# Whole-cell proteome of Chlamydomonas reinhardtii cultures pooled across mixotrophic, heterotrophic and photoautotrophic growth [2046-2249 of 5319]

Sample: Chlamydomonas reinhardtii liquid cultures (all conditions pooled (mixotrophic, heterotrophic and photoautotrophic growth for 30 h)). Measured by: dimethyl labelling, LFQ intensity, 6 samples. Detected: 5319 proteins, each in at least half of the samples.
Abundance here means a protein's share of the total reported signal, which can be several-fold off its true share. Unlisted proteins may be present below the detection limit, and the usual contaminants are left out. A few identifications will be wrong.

• IFT172, Intraflagellar transport protein 172; 38 ppm
• CHLRE_10g437450v5, Heterogeneous nuclear ribonucleoprotein Q acidic domain-containing protein; 38 ppm
• CHLRE_04g216902v5, Dynein assembly factor with WD repeat domains 1; 38 ppm
• CHLRE_17g737050v5, Rab-GAP TBC domain-containing protein; 38 ppm
• CHLRE_06g282200v5, Uncharacterized protein; 38 ppm
• CHLRE_08g358563v5, DEAH-box nuclear pre-mRNA splicing factor; 38 ppm
• CHLRE_01g063997v5, LsmAD domain-containing protein; 38 ppm
• CHLRE_17g731850v5, 2,4-dienoyl-CoA reductase [(3E)-enoyl-CoA-producing]; 38 ppm
• CHLRE_05g238100v5, Protein kinase domain-containing protein; 38 ppm
• CHLRE_02g088400v5, PDZ domain-containing protein; 38 ppm
• CHLRE_10g461900v5, NADP-dependent oxidoreductase domain-containing protein; 38 ppm
• CHLRE_17g698850v5, Glycosyl hydrolase family 13 catalytic domain-containing protein; 38 ppm
• CHLRE_13g587500v5, Amine oxidase domain-containing protein; 38 ppm
• CHLRE_12g500550v5, VWFA domain-containing protein; 38 ppm
• CHLRE_16g687200v5, Uncharacterized protein; 37 ppm
• CHLRE_17g731750v5, Cytochrome P450; 37 ppm
• CHLRE_01g034950v5, ABC transporter domain-containing protein; 37 ppm
• CHLRE_09g405800v5, CBS domain-containing protein; 37 ppm
• CHLRE_12g509000v5, Mitogen-activated protein kinase; 37 ppm
• CHLRE_09g398808v5, GRIP domain-containing protein; 37 ppm
• CHLRE_16g680454v5, Uncharacterized protein; 37 ppm
• CHLRE_13g581850v5, Protein kinase domain-containing protein; 37 ppm
• CHLRE_07g355600v5, Thioredoxin reductase; 37 ppm
• CHLRE_09g402100v5, Uncharacterized protein; 37 ppm
• CHLRE_11g467500v5, MHD2 domain-containing protein; 37 ppm
• CHLRE_09g403034v5, Isochorismatase-like domain-containing protein; 37 ppm
• CHLRE_16g669525v5, ABC transporter domain-containing protein; 37 ppm
• CHLRE_16g650700v5, Uncharacterized protein; 37 ppm
• CHLRE_12g493550v5, Uncharacterized protein; 37 ppm
• CHLRE_01g051000v5, Methyltransferase domain-containing protein; 37 ppm
• CHLRE_17g721700v5, Uncharacterized protein; 37 ppm
• CHLRE_09g401350v5, Plastid lipid-associated protein/fibrillin conserved domain-containing protein; 37 ppm
• CHLRE_13g585900v5, Leucine aminopeptidase; 37 ppm
• CHLRE_14g612700v5, Dynein regulatory complex subunit 7; 37 ppm
• CHLRE_03g170450v5, CR019 protein; 37 ppm
• CHLRE_03g204350v5, ATP-dependent Clp protease proteolytic subunit; 37 ppm
• CHLRE_13g586200v5, Uncharacterized protein; 37 ppm
• CHLRE_07g333900v5, Putative NADH:ubiquinone oxidoreductase 12.5 kDa subunit; 37 ppm
• ODA7, Leucine-rich repeat-containing protein ODA7; 37 ppm
• CHLRE_01g016150v5, ADP-ribosylglycohydrolase; 37 ppm
• Cre10.g455850.t1.2; 36 ppm
• CHLRE_01g030250v5, 3'(2'),5'-bisphosphate nucleotidase; 36 ppm
• CHLRE_16g664700v5, SURF1-like protein; 36 ppm
• CHLRE_04g213050v5, Uncharacterized protein; 36 ppm
• CHLRE_16g658526v5, Uncharacterized protein; 36 ppm
• CHLRE_13g579850v5, Endoplasmic reticulum-Golgi intermediate compartment protein 3; 36 ppm
• CHLRE_06g281800v5, Uncharacterized protein; 36 ppm
• CHLRE_16g677850v5, Uncharacterized protein; 36 ppm
• CHLRE_14g629700v5, Malic enzyme; 36 ppm
• CHLRE_09g389986v5, Uncharacterized protein; 36 ppm, found in 5 of 6
• Cre06.g296700.t1.2; 36 ppm
• CHLRE_01g045640v5, Carbohydrate kinase PfkB domain-containing protein; 36 ppm
• CLPT4, ATP-dependent Clp protease ATP-binding subunit CLPT4, chloroplastic; 36 ppm
• CHLRE_09g390986v5, Aminoacyl-transfer RNA synthetases class-II family profile domain-containing protein; 36 ppm
• CHLRE_10g459600v5, CCAAT-binding factor domain-containing protein; 36 ppm
• CHLRE_16g681238v5, TrmE-type G domain-containing protein; 36 ppm
• CHLRE_06g261700v5, Ribosome assembly factor mrt4; 35 ppm
• CHLRE_04g224750v5, Uncharacterized protein; 35 ppm
• CHLRE_07g315700v5, peptidylprolyl isomerase; 35 ppm
• CHLRE_05g234651v5, Glucose-6-phosphate 1-epimerase; 35 ppm
• CHLRE_08g360400v5, Uncharacterized protein; 35 ppm
• CHLRE_02g087150v5, Uncharacterized protein; 35 ppm
• CHLRE_17g745097v5, FAS1 domain-containing protein; 35 ppm
• CHLRE_07g320950v5, Alfin N-terminal domain-containing protein; 35 ppm
• CHLRE_13g569350v5, Flavanone 4-reductase; 35 ppm
• CHLRE_12g501550v5, Uncharacterized protein; 35 ppm
• CHLRE_06g270100v5, 1,4-alpha-glucan branching enzyme; 35 ppm
• CHLRE_13g579550v5, Uncharacterized protein; 35 ppm
• CHLRE_12g522000v5, Uncharacterized protein; 35 ppm
• CHLRE_03g179800v5, Uncharacterized protein; 35 ppm
• CHLRE_08g373050v5, Uncharacterized protein; 35 ppm
• CHLRE_03g145247v5, Uncharacterized protein; 35 ppm
• CHLRE_17g715900v5, Bifunctional dihydrofolate reductase-thymidylate synthase; 35 ppm
• CHLRE_12g497850v5, Uncharacterized protein; 35 ppm
• CHLRE_03g149800v5, TOG domain-containing protein; 35 ppm
• CHLRE_12g492600v5, FAS1 domain-containing protein; 35 ppm
• CHLRE_13g586050v5, Thioredoxin domain-containing protein; 35 ppm
• CHLRE_02g118750v5, C1q domain-containing protein; 35 ppm
• CHLRE_03g162550v5, Nucleoside phosphorylase domain-containing protein; 35 ppm
• CHLRE_10g441950v5, Sm-like protein LSM2; 35 ppm, found in 4 of 6
• CHLRE_09g387250v5, Sulfotransferase; 34 ppm
• CHLRE_04g216350v5, NADP-dependent oxidoreductase domain-containing protein; 34 ppm
• CHLRE_02g093750v5, Thioredoxin domain-containing protein; 34 ppm
• CHLRE_12g544000v5, NADP-dependent oxidoreductase domain-containing protein; 34 ppm
• CHLRE_13g590300v5, CYTH domain-containing protein; 34 ppm, found in 5 of 6
• CHLRE_02g114450v5, Uncharacterized protein; 34 ppm
• CHLRE_16g684150v5, DUF7880 domain-containing protein; 34 ppm
• CHLRE_10g443350v5, Uncharacterized protein; 34 ppm
• CHLRE_13g590650v5, DUF1421 domain-containing protein; 34 ppm
• CHLRE_10g461950v5, Proteasome subunit beta; 34 ppm
• CHLRE_10g419750v5, Plastid-encoded RNA polymerase subunit alpha; 34 ppm
• CHLRE_01g026250v5, Alpha-galactosidase; 34 ppm
• CHLRE_12g538700v5, Letm1 RBD domain-containing protein; 34 ppm
• CHLRE_12g497500v5, NAD-dependent epimerase/dehydratase domain-containing protein; 34 ppm, found in 3 of 6
• CHLRE_17g725550v5, glucose-6-phosphate dehydrogenase (NADP(+)); 34 ppm
• CHLRE_12g549100v5, RRM domain-containing protein; 34 ppm
• CHLRE_12g548900v5, Uncharacterized protein; 34 ppm
• CHLRE_17g699900v5, NADP-dependent oxidoreductase domain-containing protein; 34 ppm
• CHLRE_17g727100v5, GYF domain-containing protein; 34 ppm
• CHLRE_06g295700v5, DNA replication licensing factor MCM3; 34 ppm
• CFAP53, Cilia- and flagella-associated protein 53; 33 ppm
• CHLRE_01g032150v5, Uncharacterized protein; 33 ppm
• CHLRE_01g052000v5, CobW C-terminal domain-containing protein; 33 ppm
• CHLRE_02g088750v5, Non-specific serine/threonine protein kinase; 33 ppm
• CHLRE_06g251150v5, Uncharacterized protein; 33 ppm
• CHLRE_02g084750v5, RRM domain-containing protein; 33 ppm, found in 5 of 6
• CHLRE_13g572900v5, oligopeptidase A; 33 ppm
• CHLRE_02g112600v5, CBS domain-containing protein; 33 ppm
• CHLRE_16g674300v5, Uncharacterized protein; 33 ppm
• CHLRE_11g482750v5, Importin N-terminal domain-containing protein; 33 ppm
• CHLRE_01g034050v5, Aminotransferase class I/classII large domain-containing protein; 33 ppm
• CHLRE_16g676550v5, Uncharacterized protein; 33 ppm, found in 5 of 6
• CHLRE_17g702950v5, GPR1/FUN34/yaaH family protein; 33 ppm
• CHLRE_03g209505v5, Protein kinase domain-containing protein; 33 ppm
• CHLRE_13g566450v5, Protein kinase domain-containing protein; 33 ppm
• CHLRE_01g037400v5, peptidylprolyl isomerase; 33 ppm
• CHLRE_02g095082v5, Nucleosome assembly protein; 33 ppm
• CHLRE_12g519050v5, ABM domain-containing protein; 33 ppm
• CHLRE_01g045100v5, Uncharacterized protein; 33 ppm, found in 5 of 6
• CHLRE_01g027150v5, Uncharacterized protein; 33 ppm
• CHLRE_11g475850v5, Uncharacterized protein; 33 ppm
• CHLRE_02g113100v5, Mitochondrial pyruvate carrier; 33 ppm
• CHLRE_15g636750v5, Glutathione S-transferase; 33 ppm
• CHLRE_06g251100v5, Glycylpeptide N-tetradecanoyltransferase; 33 ppm
• CHLRE_16g680944v5, CP-type G domain-containing protein; 33 ppm
• CHLRE_09g395650v5, Rieske-like [2Fe-2S] domain-containing protein; 33 ppm
• Cre02.g092150.t1.2; 33 ppm
• CHLRE_03g182500v5, Signal recognition particle subunit SRP72; 32 ppm
• CHLRE_03g152100v5, Xrn1 N-terminal domain-containing protein; 32 ppm
• CHLRE_13g589167v5, Uncharacterized protein; 32 ppm
• CHLRE_17g728250v5, Peroxin/Ferlin domain-containing protein; 32 ppm
• Cre03.g176833.t1.1; 32 ppm, found in 5 of 6
• CHLRE_12g536800v5, Uncharacterized protein; 32 ppm
• CHLRE_12g527050v5, CRAL-TRIO domain-containing protein; 32 ppm
• CHLRE_14g621000v5, Crooked neck protein; 32 ppm, found in 5 of 6
• CHLRE_07g340050v5, Nuclear/nucleolar GTPase 2; 32 ppm
• CHLRE_17g739250v5, Protein kinase domain-containing protein; 32 ppm
• CHLRE_12g506050v5, Suppressor of forked domain-containing protein; 32 ppm
• CHLRE_12g510850v5, Uncharacterized protein; 32 ppm
• CHLRE_12g556100v5, RNA-polymerase II-associated protein 3-like C-terminal domain-containing protein; 32 ppm
• CHLRE_06g307600v5, Nucleosome assembly protein; 32 ppm
• CHLRE_06g278300v5, ALA-interacting subunit; 32 ppm, found in 5 of 6
• CHLRE_02g118300v5, RNA helicase; 32 ppm
• CHLRE_07g325755v5, YCII-related domain-containing protein; 32 ppm
• Cre08.g382350.t1.2; 32 ppm
• CHLRE_01g050150v5, NADH:flavin oxidoreductase/NADH oxidase N-terminal domain-containing protein; 32 ppm
• CHLRE_13g588600v5, Kinesin motor domain-containing protein; 32 ppm
• CHLRE_12g519550v5, Uncharacterized protein; 32 ppm
• CHLRE_10g460050v5, Chloroplast Flu-like protein long form; 32 ppm
• CHLRE_12g526750v5, RNA-binding protein 8A; 32 ppm
• CHLRE_17g717750v5, Uncharacterized protein; 32 ppm
• CHLRE_07g320600v5, Uncharacterized protein; 32 ppm
• CHLRE_02g082877v5, serine--tRNA ligase; 32 ppm
• CHLRE_01g048400v5, Cilium assembly protein DZIP1 N-terminal domain-containing protein; 32 ppm
• Cre05.g240550.t1.2; 31 ppm
• CHLRE_12g559800v5, Glutathione S-transferase 3, mitochondrial; 31 ppm
• CHLRE_03g180250v5, inositol-3-phosphate synthase; 31 ppm
• CHLRE_06g295500v5, SGNH hydrolase-type esterase domain-containing protein; 31 ppm
• CHLRE_08g360950v5, Uncharacterized protein; 31 ppm
• CHLRE_17g705700v5, PUA domain-containing protein; 31 ppm
• CHLRE_14g611150v5, Sm protein B; 31 ppm
• CHLRE_07g349250v5, Cupin type-2 domain-containing protein; 31 ppm
• CHLRE_17g725301v5, RRM domain-containing protein; 31 ppm
• CHLRE_07g315900v5, GOLD domain-containing protein; 31 ppm
• CHLRE_01g069472v5, cysteine--tRNA ligase; 31 ppm
• CHLRE_16g666200v5, non-specific serine/threonine protein kinase; 31 ppm
• CHLRE_10g429150v5, anthranilate phosphoribosyltransferase; 31 ppm
• CHLRE_17g728150v5, Uncharacterized protein; 31 ppm
• CHLRE_13g604200v5, Uncharacterized protein; 31 ppm
• CHLRE_06g281150v5, Uncharacterized protein; 31 ppm
• CHLRE_17g739550v5, Uncharacterized protein; 31 ppm
• CHLRE_03g160450v5, Katanin p80 WD40 repeat-containing subunit B1 homolog; 31 ppm
• CHLRE_06g310000v5, Clathrin/coatomer adaptor adaptin-like N-terminal domain-containing protein; 31 ppm
• CHLRE_05g248100v5, Uncharacterized protein; 31 ppm
• CHLRE_02g107050v5, AAA+ ATPase domain-containing protein; 31 ppm
• CHLRE_01g001550v5, Translation initiation factor IF-3; 31 ppm
• CHLRE_06g293051v5, Ammonium transporter; 31 ppm, found in 5 of 6
• CHLRE_03g151000v5, Uncharacterized protein; 31 ppm
• CHLRE_16g675602v5, OST3/OST6 family protein; 31 ppm
• CHLRE_12g518550v5, Uncharacterized protein; 31 ppm, found in 4 of 6
• CHLRE_01g025350v5, YdbS-like PH domain-containing protein; 31 ppm
• CHLRE_16g659850v5, Uncharacterized protein; 30 ppm
• CHLRE_19g750597v5, Calcium-dependent protein kinase; 30 ppm
• CHLRE_12g528950v5, PUM-HD domain-containing protein; 30 ppm
• CHLRE_09g411250v5, Flagellar associated protein; 30 ppm, found in 5 of 6
• CHLRE_06g278800v5, Uncharacterized protein; 30 ppm
• CHLRE_01g049000v5, 4a-hydroxytetrahydrobiopterin dehydratase; 30 ppm
• CHLRE_01g007850v5, Uncharacterized protein; 30 ppm
• CHLRE_01g039150v5, Protein TIC 20; 30 ppm, found in 4 of 6
• CHLRE_06g264050v5, Ysc84 actin-binding domain-containing protein; 30 ppm
• CHLRE_01g007950v5, Cytochrome P450; 30 ppm, found in 4 of 6
• CHLRE_02g107200v5, Uncharacterized protein; 30 ppm
• CHLRE_17g717100v5, Protein kinase domain-containing protein; 30 ppm
• CHLRE_08g372250v5, ABC transporter domain-containing protein; 30 ppm
• CHLRE_03g185200v5, Calcineurin-like phosphoesterase domain-containing protein; 30 ppm
• CHLRE_07g318300v5, Cyclic nucleotide-binding domain-containing protein; 30 ppm
• CHLRE_13g565750v5, Tr-type G domain-containing protein; 30 ppm
• CHLRE_06g281050v5, Uncharacterized protein; 30 ppm
• CHLRE_12g483500v5, Peroxin/Ferlin domain-containing protein; 30 ppm
• CHLRE_09g403219v5, DNA-directed RNA polymerases I, II, and III subunit RPABC1; 30 ppm
• CHLRE_03g194517v5, CCHC-type domain-containing protein; 30 ppm
• CHLRE_16g684300v5, Fanciful K+ uptake-b family transporter; 30 ppm, found in 5 of 6
• CHLRE_01g048150v5, TNase-like domain-containing protein; 30 ppm
• CHLRE_16g662600v5, Uncharacterized protein; 30 ppm